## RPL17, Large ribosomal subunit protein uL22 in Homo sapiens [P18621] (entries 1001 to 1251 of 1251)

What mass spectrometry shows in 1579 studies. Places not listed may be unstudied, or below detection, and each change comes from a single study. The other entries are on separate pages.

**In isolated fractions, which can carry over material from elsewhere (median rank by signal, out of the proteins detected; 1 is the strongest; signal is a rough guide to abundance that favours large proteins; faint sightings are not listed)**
• trophectoderm stem cells, nanovesicles [rank 310 of 2100 (1 study)]
• monocyte-derived macrophages, culture medium [rank 210 of 930 (1 study)]
• HEK293F cells, nucleus [rank 490 of 5100 (1 study)]
• KM12L4a cells, culture medium [rank 360 of 2700 (1 study)]
• BJ fibroblasts, protein aggregates [rank 260 of 1500 (1 study)]
• U2OS cells, nucleus [rank 330 of 2300 (2 studies, 200 to 460)]
• SK-N-BE(2)-C cells, plasma membrane [rank 490 of 4900 (1 study)]
• lung, insoluble fraction [rank 260 of 1400 (1 study)]
• THP-1 macrophages, culture medium [rank 180 of 700 (2 studies, 110 to 260)]
• C91/PL cells, virions (Homo sapiens with Human T-lymphotropic virus 1) [rank 320 of 2100 (1 study)]
• HepaRG cells, culture medium [rank 180 of 640 (1 study)]
• THP-1 macrophages, lipid droplets [rank 280 of 1600 (1 study)]
• HIPEC cells, extracellular vesicles (Homo sapiens with Human betaherpesvirus 5) [rank 340 of 2300 (1 study)]
• skin, soluble ECM extract [rank 190 of 700 (1 study)]
• HF-TERT fibroblasts, cell surface (Homo sapiens with human cytomegalovirus) [rank 300 of 1700 (1 study)]
• apoptotic bodies, extracellular vesicles [rank 340 of 2200 (1 study)]
• liver, low-speed pellet [rank 440 of 3600 (1 study)]
• HEK293 cells, chromatin [rank 490 of 4500 (1 study)]
• HT-1197 cells, amyloid fraction [rank 290 of 1500 (1 study)]
• HEK293T cells, mitochondria [rank 390 of 2800 (3 studies, 290 to 540)]
• dermal fibroblasts, extracellular matrix [rank 280 of 1400 (1 study)]
• induced pluripotent stem cells, mitochondria-enriched membranes [rank 440 of 3300 (1 study)]
• pancreatic cancer cells, culture medium [rank 280 of 1300 (1 study)]
• kidney organoids, cellular fraction [rank 490 of 4100 (1 study)]
• iPSC-derived astrocytes, extracellular vesicles [rank 470 of 3600 (1 study)]
• Jurkat cells, nucleus [rank 340 of 1900 (1 study)]
• BEAS-2B cells, nucleus [rank 470 of 3600 (1 study)]
• breast cancer bone metastatic cells, Dact1 condensates [rank 260 of 1100 (1 study)]
• K562 cells, mitochondria soluble fraction [rank 370 of 2200 (1 study)]
• colorectal cancer cell lines, culture medium [rank 510 of 4100 (1 study)]
• HEK293 cells, soluble fraction [rank 540 of 4300 (1 study)]
• stomach, ultrafiltrate below 10 kDa [rank 340 of 1700 (1 study)]
• trophectoderm stem cells, extracellular vesicles [rank 400 of 2300 (1 study)]
• cancer-associated fibroblasts, culture medium [rank 530 of 4100 (1 study)]
• LAPC-4 cells, extracellular vesicles [rank 640 of 5600 (1 study)]
• fibroblasts, mitochondria [rank 410 of 2300 (1 study)]
• breast fibroblasts, extracellular vesicles [rank 290 of 1100 (1 study)]
• liver, RIPA-insoluble fraction [rank 340 of 1600 (1 study)]
• HIPEC cells, extracellular vesicles [rank 410 of 2200 (1 study)]
• MOLM-13 cells, mitochondria [rank 400 of 2100 (1 study)]
• K562 cells, mitochondria insoluble fraction [rank 450 of 2700 (1 study)]
• trophectoderm stem cells, cell surface [rank 280 of 1000 (1 study)]
• pancreatic cancer cell lines, cell surface [rank 540 of 3600 (1 study)]
• Caco-2 cells, membranes [rank 470 of 2600 (1 study)]
• ARPE-19 cells, early endosomes [rank 460 of 2600 (1 study)]
• pancreatic cancer cell lines, culture medium [rank 590 of 4100 (1 study)]
• HUVEC, extracellular matrix deposit [rank 390 of 1700 (1 study)]
• HAP1 cells, nucleus [rank 470 of 2400 (1 study)]
• HL-60 cells, SMA-resistant membranes [rank 360 of 1400 (1 study)]
• brain, extracellular matrix [rank 340 of 1200 (1 study)]
• PLB-985 cells, extracellular vesicles [rank 380 of 1500 (1 study)]
• brain microvascular endothelial cells, extracellular vesicles (Homo sapiens with Escherichia coli) [rank 340 of 1200 (1 study)]
• pancreatic stellate cells, culture medium [rank 450 of 2100 (1 study)]
• lung adenocarcinoma cell lines, membranes [rank 460 of 2200 (1 study)]
• PANC-1 cells, extracellular vesicles [rank 510 of 2500 (1 study)]
• lung cancer cell lines, culture medium [rank 660 of 4100 (1 study)]
• Caco-2 cells, culture medium [rank 460 of 2000 (1 study)]
• virions (Human betaherpesvirus 5 with Homo sapiens) [rank 500 of 2300 (2 studies, 410 to 590)]
• KBM-7 cells, chromatin [rank 600 of 3200 (1 study)]
• brain microvessels, microvessels [rank 420 of 1600 (1 study)]
• PLB-985 cells, extracellular vesicles (Homo sapiens with Aspergillus fumigatus) [rank 410 of 1500 (1 study)]
• Jurkat cells, extracellular vesicles [rank 590 of 3100 (2 studies, 380 to 790)]
• brain microvascular endothelial cells, extracellular vesicles [rank 500 of 2200 (2 studies, 240 to 760)]
• NCI-H358 cells in decellularized lung scaffold, extracellular matrix extract (Homo sapiens with Rattus norvegicus) [rank 580 of 3000 (1 study)]
• MIA PaCa-2 cells, cell surface [rank 390 of 1300 (1 study)]
• Huh7 cells, nucleus [rank 700 of 4200 (1 study)]
• U2OS cells, chromatin [rank 650 of 3600 (2 studies, 290 to 1000)]
• SH-SY5Y cells, cell surface [rank 530 of 2300 (1 study)]
• PANC-1 cells, cell surface [rank 420 of 1400 (1 study)]
• fibroblasts, cytosol [rank 870 of 6100 (1 study)]
• iPSC-derived cortical neurons, insoluble fraction [rank 640 of 3200 (1 study)]
• HEK293T cells, gel filtration complex fractions [rank 440 of 1500 (1 study)]
• colorectal cancer organoids, culture medium [rank 690 of 3700 (1 study)]
• ascites, extracellular vesicles [rank 440 of 1500 (1 study)]
• fibroblasts, cytosol (Homo sapiens with Murine respirovirus) [rank 880 of 5900 (1 study)]
• pancreatic stellate cells, cell surface [rank 490 of 1800 (1 study)]
• ASC52telo cells, extracellular vesicles [rank 720 of 3700 (1 study)]
• SW480 cells, culture medium [rank 860 of 5100 (1 study)]
• ARPE-19 cells, late endosomes [rank 600 of 2400 (1 study)]
• A549 cells, late endosomes (Homo sapiens with Influenza A virus) [rank 1000 of 7200 (1 study)]
• HCT116 cells, extracellular vesicles [rank 530 of 1800 (1 study)]
• substantia nigra, neuromelanin granules [rank 520 of 1800 (1 study)]
• 3D bone model, culture medium [rank 640 of 2300 (1 study)]
• liver, RIPA-soluble fraction [rank 650 of 2200 (1 study)]
• SU-DHL-5 cells, chromatin [rank 840 of 3400 (1 study)]
• pancreatic ductal adenocarcinoma cells, secretome [rank 830 of 3100 (1 study)]
• MIA PaCa-2 cells, culture medium [rank 760 of 2600 (1 study)]
• MDA-MB-231 cells, culture medium [rank 810 of 3000 (1 study)]
• iPSC-derived motor neurons, synaptosomes [rank 880 of 3300 (1 study)]
• bronchial epithelial cells, mucus [rank 960 of 4000 (1 study)]
• retinal pigment epithelium, mitochondria-enriched fraction [rank 990 of 4100 (1 study)]
• PC-3 cells, extracellular vesicles [rank 970 of 3600 (1 study)]
• LNCaP cells, extracellular vesicles [rank 1000 of 3800 (1 study)]
• SHEP21N cells, membranes [rank 940 of 3200 (1 study)]
• nasal epithelial cells, mucus [rank 1100 of 4000 (1 study)]
• naive pluripotent stem cells, chromatin [rank 1300 of 5600 (1 study)]
• spinal cord, synaptoneurosomes [rank 1300 of 5500 (1 study)]
• angular gyrus, sarkosyl-insoluble fraction [rank 1900 of 7500 (1 study)]

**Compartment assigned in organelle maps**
• ribosome [U2OS cells, SGBS adipocytes, THP-1 cells, iNeurons, CFBE41o- cells]
• 60S ribosome [U2OS cells]

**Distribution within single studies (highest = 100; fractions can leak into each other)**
• RERF-LC-KJ cells 100, ABC-1 cells 92, PC-3 cells 10
• induced pluripotent stem cells 100, neural progenitor cells 81, cortical neurons 42
• HEL92.1.7 cells 100, SD-1 cells 97, OCI-AML2 cells 93, OCI-AML5 cells 89, down to PL-21 cells 48
• vertebra 100, pelvis 99, skull 47
• Panc 10.05 cells 100, HPAC cells 88, AsPC-1 cells 64, SW1990 cells 61, down to PANC-1 cells 47
• PLC/PRF/5 cells 100, Huh-6 cells 98, HepG2 cells 91, HLF cells 89, down to SNU-387 cells 50
• pancreatic stellate cells 100, PANC-1 and stellate cell co-culture 11, PANC-1 cells 11
• pancreatic stellate cells 100, PANC-1 cells 22, PANC-1 and stellate cell co-culture 19
• bone marrow reticulocytes 100, reticulocytes 22
• fractions of neural stem cells: cytosol 100, whole 97, nucleus 43
• fractions of HEK293T cells: microsomes 100, whole 24, REEP5-positive ER membrane vesicles 18
• fractions of HEK293T cells: microsomes 100, whole 16, SEC61b-positive ER membrane vesicles 12
• fractions of MDA-MB-231 cells: small extracellular vesicles 100, blebbisomes 53, motile vesicles 36, large extracellular vesicles 34

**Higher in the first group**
• EBV infection (2 days) vs uninfected — primary B cells isolated from human peripheral blood and cultured — 1.7-fold (n=3)
• EBV infection (4 days) vs uninfected — primary B cells isolated from human peripheral blood and cultured — 1.6-fold (n=3)
• EBV infection (7 days) vs uninfected — primary B cells isolated from human peripheral blood and cultured — 1.6-fold (n=3)
• EBV infection (14 days) vs uninfected — primary B cells isolated from human peripheral blood and cultured — 1.5-fold (n=3)
• EBV infection (28 days) vs uninfected — primary B cells isolated from human peripheral blood and cultured — 1.4-fold (n=3)
• bone marrow (immature) reticulocytes vs circulating reticulocytes — human bone marrow reticulocytes vs human circulating reticulocytes isolated from peripheral blood — 4.3-fold (n=4)
• triple-negative breast tumor vs matched adjacent non-tumor tissue — surgically resected breast tissue from patients with triple-negative breast cancer — 2.7-fold (n=9)
• HNF4A DNA-binding domain deletion vs wild type, at day 16 — immature hepatocytes (day 16 of differentiation) derived from human embryonic stem cells — 2.4-fold (n=4)
• 25 µM mitragynine (24 h) vs DMSO vehicle — human HT-29 colorectal adenocarcinoma cells — 1.7-fold (n=5)
• 50 µM mitragynine (24 h) vs DMSO vehicle — human HT-29 colorectal adenocarcinoma cells — 2.5-fold (n=5)
• MERS-CoV infection (24 h) vs mock — human Huh7 hepatoma cells — 1.4-fold (n=3)
• aneurysm tissue without thrombus vs control aorta — infrarenal abdominal aorta tissue from human adults — 2.3-fold (n=5)
• JC polyomavirus infection (day 14) vs mock infection — small extracellular vesicles from the supernatant of human iPSC-derived astrocytes — 1.9-fold (n=4)
• JC polyomavirus infection (day 21) vs mock infection — small extracellular vesicles from the supernatant of human iPSC-derived astrocytes — 1.8-fold (n=4)
• diabetic kidney disease vs non-diseased kidney — formalin-fixed paraffin-embedded kidney explant tissue from humans — 1.5-fold (n=5)
• classical Hodgkin lymphoma cells vs small lymphocytic lymphoma cells — laser-microdissected cells from FFPE lymph node tissue of a patient with composite lymphoma — 2.3-fold (n=4, technical repeats)
• formalin-fixed paraffin-embedded vs fresh frozen preservation — WHO grade I meningioma tumour tissue from patients — 1.7-fold (n=8)
• 48 h after enzymatic dissociation vs undissociated monolayer — human induced pluripotent stem cell-derived retinal pigment epithelium monolayers — 1.6-fold (n=3)
• formic acid vs water resuspension of the pellet — proteinase K-resistant amyloid-enriched pellet from human RT4 bladder cancer cells — 5-fold (n=3)

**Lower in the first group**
• actinomycin D + nutlin-3a vs untreated — human A549 lung carcinoma cells (lysate) — 1.9-fold (n=3)
• term vs second trimester gestation — extracellular vesicles isolated from human amniotic fluid — 1.8-fold (n=6)
• 24 h after induction vs uninduced, both DMSO vehicle — chromatin fraction of human BLaER1 cells — 1.7-fold (n=3)
• prototypic OROV BeAn infection vs mock — brain organoids derived from human induced pluripotent stem cells — 2.8-fold (n=3)
• novel reassortant OROV infection vs mock — brain organoids derived from human induced pluripotent stem cells — 2.3-fold (n=3)
• BT-549 triple-negative breast cancer cells vs non-tumorigenic MCF-10A cells — human BT-549 breast cancer cells vs human MCF-10A breast epithelial cells — 1.5-fold (n=9)
• TWS119 (7 µmol/L) vs DMSO — chronically stimulated human primary CD8+ T cells expanded in culture — 3-fold (n=3)
• day 43 vs day 0 of differentiation — human cerebral organoids derived from stem cells — 1.6-fold (n=4)
• day 70 vs day 0 of differentiation — human cerebral organoids derived from stem cells — 1.8-fold (n=4)
• day 120 vs day 0 of differentiation — human cerebral organoids derived from stem cells — 1.7-fold (n=4)
• neurons vs neural progenitor cells — cortical neurons differentiated from human induced pluripotent stem cells vs neural progenitor cells differentiated from human induced pluripotent stem cells — 1.7-fold (n=6)
• cortical organoids (IDMA medium) vs undifferentiated iPSCs — 10-week cortical organoids differentiated from human induced pluripotent stem cells vs human induced pluripotent stem cells (UCLiOO017-A-1 line) — 3.7-fold (n=3)
• cortical organoids (BrainPhys medium) vs undifferentiated iPSCs — 10-week cortical organoids differentiated from human induced pluripotent stem cells vs human induced pluripotent stem cells (UCLiOO017-A-1 line) — 3.1-fold (n=3)
• FBL knockdown vs scrambled control, 96 h — cultured human cells — 1.5-fold (n=3)
• 30 days of differentiation vs undifferentiated stem cells — human neocortex-derived neuroepithelial stem cell cultures — 2.3-fold (n=3)
• 60 days of differentiation vs undifferentiated stem cells — human neocortex-derived neuroepithelial stem cell cultures — 3.1-fold (n=3)
• 90 days of differentiation vs undifferentiated stem cells — human neocortex-derived neuroepithelial stem cell cultures — 3.1-fold (n=3)
• 120 days of differentiation vs undifferentiated stem cells — human neocortex-derived neuroepithelial stem cell cultures — 2-fold (n=2)
• neoplastic parenchyma vs histologically healthy acinar parenchyma — microdissected parenchymal regions of pancreas from pancreatic ductal adenocarcinoma patients — 1.9-fold (n=9)
• CSC-enriched spheroids in serum-free 3D culture vs adherent parental cells in serum-containing medium — human HCT116 colorectal cancer cells — 1.7-fold (n=3)
• heat shock vs control — crude chromatin fraction of human HEK293 cells — 1.7-fold (n=3)
• chronic heat stress 39 °C for 4 days vs 37 °C, wild type — human HEK293T cells — 1.6-fold (n=3)
• poliovirus (3 h) vs mock — polysomes isolated from human Huh7 cells — 2.1-fold (n=3)
• poliovirus (4 h) vs mock — polysomes isolated from human Huh7 cells — 2-fold (n=3)
• day 7 vs day 0 of differentiation — human imBMEP-A immortalized bone marrow erythroid progenitor cells — 1.7-fold (n=8)
• induced hepatocytes vs iPSCs, both control — induced hepatocytes differentiated from human iPSCs in culture vs human induced pluripotent stem cells — 1.6-fold (n=5)
• Ngn2-induced neurons (18 days) vs hiPSCs — human hiPSC-derived Ngn2-induced neurons vs human hiPSCs — 2.4-fold (n=2)
• day 2 vs day 0 of neuronal differentiation — H9 human embryonic stem cells differentiating into induced neurons by NGN2 induction — 1.5-fold (n=2)
• day 4 vs day 0 of neuronal differentiation — H9 human embryonic stem cells differentiating into induced neurons by NGN2 induction — 1.8-fold (n=2)
• day 6 vs day 0 of neuronal differentiation — H9 human embryonic stem cells differentiating into induced neurons by NGN2 induction — 2-fold (n=2)
• day 8 vs day 0 of neuronal differentiation — H9 human embryonic stem cells differentiating into induced neurons by NGN2 induction — 2.1-fold (n=2); this study has 2 more such comparisons
• 9 days of differentiation vs undifferentiated iPSCs — human iPSC-derived NGN2-induced glial-free excitatory neurons (igNeurons) differentiated from iPSCs — 3.5-fold (n=3)
• day 40 neurons vs undifferentiated iPSCs — human iPSC-derived NGN2-induced glial-free excitatory neurons (igNeurons) differentiated from iPSCs — 6.3-fold (n=3)
• day 7 of neuronal induction vs undifferentiated iPSCs — human iPSC-derived cells carrying doxycycline-inducible NGN2, cultured feeder-free — 1.7-fold (n=3)
• day 14 of neuronal induction vs undifferentiated iPSCs — human iPSC-derived cells carrying doxycycline-inducible NGN2, cultured feeder-free — 1.8-fold (n=3)
• day 60 vs day 5 of maturation, wild type — human iPSC-derived cardiomyocytes — 1.8-fold (n=3)
• day 60 vs day 5 of maturation, cTnC D65A mutant — human iPSC-derived cardiomyocytes — 2.7-fold (n=3)
• day 17 of differentiation vs day 0 — human induced pluripotent stem cells differentiated into keratinocytes in culture — 1.6-fold (n=5)
• day 7 of neuronal differentiation vs undifferentiated iPSCs — human KOLF2.1J iPSCs differentiated into neurons in culture — 1.8-fold (n=5)
• day 10 of neuronal differentiation vs undifferentiated iPSCs — human KOLF2.1J iPSCs differentiated into neurons in culture — 4.9-fold (n=5)
• day 14 of neuronal differentiation vs undifferentiated iPSCs — human KOLF2.1J iPSCs differentiated into neurons in culture — 6.9-fold (n=5)
• day 21 of neuronal differentiation vs undifferentiated iPSCs — human KOLF2.1J iPSCs differentiated into neurons in culture — 5.1-fold (n=5)
• day 28 of neuronal differentiation vs undifferentiated iPSCs — human KOLF2.1J iPSCs differentiated into neurons in culture — 5.6-fold (n=5)
• day 5 vs day 0 of doxycycline-induced NGN3 differentiation — human NGN3-inducible iPSC-derived neurons (NGN3m line) differentiated in culture — 1.7-fold (n=3)
• apical-out suspension culture vs Matrigel culture, both in differentiation medium for 6 days — human jejunal enteroids derived from adult stem cells — 1.7-fold (n=4)
• differentiation day 1 (24 h) vs proliferating myoblasts (day -1) — immortalized human KM155C25 skeletal muscle satellite cells — 1.5-fold (n=3)
• differentiation day 2 (48 h) vs proliferating myoblasts (day -1) — immortalized human KM155C25 skeletal muscle satellite cells — 1.4-fold (n=3)
• differentiation day 3 (72 h) vs proliferating myoblasts (day -1) — immortalized human KM155C25 skeletal muscle satellite cells — 2-fold (n=3)
• differentiation day 4 (96 h) vs proliferating myoblasts (day -1) — immortalized human KM155C25 skeletal muscle satellite cells — 2.2-fold (n=3)
• day 15 of differentiation vs day 0, wild type — human LUHMES cells differentiated towards neurons in culture — 2.4-fold (n=3)
• palbociclib (7 days) vs DMSO, in serum-containing medium — human MDA-MB-231 breast cancer cells — 1.6-fold (n=2)
• palbociclib (7 days) vs DMSO, serum-free medium for the last 24 h — human MDA-MB-231 breast cancer cells — 1.3-fold (n=3)
• 100 nM crenolanib vs DMSO control — extracellular vesicles secreted by human MOLM-14 acute myeloid leukemia cells — 2.9-fold (n=3)
• 10 nM crenolanib plus 50 nM HPI-1 vs DMSO control — extracellular vesicles secreted by human MOLM-14 acute myeloid leukemia cells — 2.8-fold (n=3)
• 3D neurosphere culture vs 2D monolayer culture — iPSC-derived neural stem cells from human donors — 1.6-fold (n=5)
• day 21 neural stem cells vs day 0 iPSCs — 3D neural stem cell spheroids derived from human SBAD2 iPSCs by neural induction vs human SBAD2 induced pluripotent stem cells — 3.2-fold (n=5)
• CREB knockdown vs control — human neuroblastoma cells — 2.7-fold (n=3)
• acinar cell carcinoma vs normal — formalin-fixed paraffin-embedded pancreas tissue from people — 2.1-fold (n=9)
• pancreatoblastoma vs normal — formalin-fixed paraffin-embedded pancreas tissue from people — 2.2-fold (n=9)
• pancreatic ductal adenocarcinoma vs normal — formalin-fixed paraffin-embedded pancreas tissue from people — 3.3-fold (n=9)
• 500 nM brequinar (7 days) vs DMSO — human PaTu-8902 pancreatic cancer cells — 1.6-fold (n=3)
• 5 uM brequinar (7 days) vs DMSO — human PaTu-8902 pancreatic cancer cells — 2.4-fold (n=3)
• 5 uM brequinar (24 h) vs DMSO — human PaTu-8988T pancreatic cancer cells — 1.4-fold (n=3)
• day 8 vs day 0 of neuronal induction, 2D culture — human ReNcell neural stem cells differentiated into neurons — 1.4-fold (n=2)
• day 18 vs day 0 of neuronal induction, 2D culture — human ReNcell neural stem cells differentiated into neurons — 1.5-fold (n=2)
• heterozygous USP7 knockout vs wild type, differentiated — human SH-SY5Y neuroblastoma cells — 1.5-fold (n=3)
• retinoic acid then retinoic acid plus TPA in 10% FBS for 6 days vs undifferentiated — human SH-SY5Y neuroblastoma cells — 1.8-fold (n=3)
• retinoic acid then retinoic acid plus TPA in 3% FBS for 6 days vs undifferentiated — human SH-SY5Y neuroblastoma cells — 1.6-fold (n=3)
• 2 days after wounding vs 1 day after wounding — full-thickness skin biopsies from leg wounds of healthy older adults — 1.5-fold (n=14)
• periprosthetic joint infection vs non-infectious arthroplasty failure — sonicate fluid from arthroplasty components removed at revision surgery from people — 2.3-fold (n=24)
• postoperative leakage vs no leakage, day 1 after surgery — postoperative abdominal drain fluid from patients after pancreatic surgery — 2-fold (n=14)
• postoperative leakage vs no leakage, day 3 after surgery — postoperative abdominal drain fluid from patients after pancreatic surgery — 1.9-fold (n=14)
• oxaliplatin vs untreated, both with scramble siRNA — human SW620 colorectal cancer cells — 2.9-fold (n=3)
• oxaliplatin vs untreated, both with OGT knockdown — human SW620 colorectal cancer cells — 2.1-fold (n=3)
• M1 polarisation (IFN-γ and LPS) vs unpolarised M0 — serum-free conditioned medium from PMA-differentiated human THP-1 macrophages — quantified only in M0 (n=3)
• reconditioning with whole blood vs decellularized — tissue-engineered human veins — 1.3-fold (n=15)
• aging vs control — human WI-38 fibroblast cells — 1.4-fold

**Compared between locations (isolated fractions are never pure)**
• late vs early endosomes, infected without amphotericin B — Homo sapiens A549 cells — 1.8-fold lower (n=3)
• P1 subpopulation vs unfractionated bulk sEVs — Homo sapiens cardiac progenitor cells extracellular vesicles — 2.5-fold lower (n=4)
• P1 vs P2 subpopulation — small extracellular vesicles from human cardiac progenitor cell cultures, SEC-separated — 1.9-fold lower (n=4)
• nucleus vs cytosol, resting cells — Homo sapiens CD4+ T cells — 2-fold lower (n=3)
• membrane/organelle fraction vs cytosol, resting cells — Homo sapiens CD4+ T cells — 1.7-fold lower (n=3)
• nucleus vs cytoplasm in mock-infected cells — Homo sapiens cultured cells — 1.7-fold higher (n=4)
• supermeres vs extracellular vesicle pellet, 2D culture — conditioned medium of human DiFi colorectal cancer cells — 4-fold lower (n=3)
• exomeres vs extracellular vesicle pellet, 3D culture — conditioned medium of human DiFi colorectal cancer cells — 6.4-fold lower (n=3)
• supermeres vs extracellular vesicle pellet, 3D culture — conditioned medium of human DiFi colorectal cancer cells — quantified only in EV pellet 3D (n=3)
• fibroblastic foci vs IPF alveoli — laser-capture microdissected formalin-fixed lung tissue from humans — 2.9-fold higher (n=12)
• red HAVOC partition vs bulk section — FFPE IDH-wild-type glioblastoma tissue sections — 1.8-fold higher (n=3)
• yellow vs red HAVOC partition — FFPE IDH-wild-type glioblastoma tissue sections — 1.7-fold lower (n=3)
• nuclear fraction vs cytoplasmic fraction — Homo sapiens HEK293F cells — 2-fold lower (n=4)
• microsomes vs cell lysate — human HEK293T cells expressing cleavable epitope-tagged REEP5 — 4-fold higher (n=3)
• microsomes vs cell lysate — human HEK293T cells expressing cleavable epitope-tagged SEC61b — 6-fold higher (n=3)
• Huh-7 Lunet hepatoma cells vs HEK293 cells — Homo sapiens — 1.7-fold lower (n=4)
• 30,000 g pellet vs 10,000 g pellet — extracellular vesicles from conditioned medium of human Jurkat cells — 2.1-fold lower (n=3)
• liver sinusoidal endothelial cells vs hepatocytes — Homo sapiens — 1.6-fold lower (n=3)
• low-density vs normal-density neutrophils, both from G-CSF-treated donors — Homo sapiens — 3.7-fold higher (n=6)
• MoVes vs small EVs — extracellular vesicles from human MDA-MB-231 breast cancer cells — 2.5-fold lower (n=3)
• monocytes vs CD8+ T cells — Homo sapiens — 1.5-fold lower (n=4)
• nucleus vs whole cell input — human neural stem cells — 2.2-fold lower (n=4)
• nucleus vs cytosol — human neural stem cells — 2.3-fold lower (n=4)
• islets vs exocrine tissue, non-pregnant — Homo sapiens — 2.6-fold lower (n=6)
• stroma vs tumor epithelium — Homo sapiens — 2.1-fold lower (n=15)
• PC3 vs 22RV1 cells, both vehicle controls in full medium — Homo sapiens — 2-fold lower (n=2)
• skull vs pelvis — Homo sapiens — 2.1-fold lower (n=15)
• skull vs vertebra — Homo sapiens — 2-fold lower (n=15)
• small extracellular vesicles vs cell lysate — human SW480 colorectal cancer cells — 2.3-fold lower (n=3)
• large extracellular vesicles vs cell lysate — human SW480 colorectal cancer cells — 1.8-fold lower (n=3)
• small membrane-bound remnants vs cell lysate — human SW480 colorectal cancer cells — 1.5-fold higher (n=3)
• large extracellular vesicles vs cell lysate — human SW620 colorectal cancer cells — 4-fold lower (n=3)
• extracellular vesicles vs whole cell lysate — Homo sapiens trophectoderm stem cells — 2-fold higher (n=6)
• whole adipose tissue vs stromal vascular fraction — Homo sapiens — 1.7-fold higher (n=7)

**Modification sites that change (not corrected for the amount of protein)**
• K13 ubiquitination (GlyGly-lysine) (P18621): TRAF7 knockdown vs GFP shRNA control — human meningeal cells derived from primary cells, cultured in vitro — 3.1-fold higher (n=3)
• S111 phosphorylation (P18621): copanlisib plus subasumstat (24 h) vs vehicle control (24 h) — human pancreatic ductal adenocarcinoma cells — 1.6-fold higher (n=3)
• S111 phosphorylation (P18621): USP7 inhibitor (4 h) vs untreated — human retinal pigment epithelial cells — 1.6-fold higher (n=2)
• S111 phosphorylation (P18621): okadaic acid vs untreated — human retinal pigment epithelial cells — 1.8-fold higher (n=3)
• S142 phosphorylation (P18621): long-term estrogen-deprived (LTED) cells in their own estrogen-free medium vs parental cells in normal medium — human MCF7 breast cancer cells — 8.6-fold lower (n=3)
• S5 phosphorylation (P18621): MRTX1257 (24 h) vs DMSO — human MIA PaCa-2 pancreatic cancer cells — 1.9-fold higher (n=4)
• S5 phosphorylation (P18621): copanlisib (24 h) vs vehicle control (24 h) — human pancreatic ductal adenocarcinoma cells — 2-fold lower (n=3)
• S5 phosphorylation (P18621): copanlisib plus subasumstat (24 h) vs vehicle control (24 h) — human pancreatic ductal adenocarcinoma cells — 2.1-fold lower (n=3)